# LOC100787210 (Adenosylhomocysteinase) in Glycine max [I1LN30]

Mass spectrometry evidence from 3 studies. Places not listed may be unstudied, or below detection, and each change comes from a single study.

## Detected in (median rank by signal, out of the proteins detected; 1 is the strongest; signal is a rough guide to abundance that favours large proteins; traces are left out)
  root	no. 1400 of 5500 (1 study)
  radicle	no. 1900 of 3100 (1 study)

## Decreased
  leaves of soybean plants (Glycine max) | Tetranychus urticae infestation (21 days) vs not infested | quantified only in control 21 days (n=3)
  roots including hypocotyl of 4-day-old soybean seedlings, cultivar Enrei | flooding (2 days) vs non-flooded, in wild type | 1.7-fold (n=3)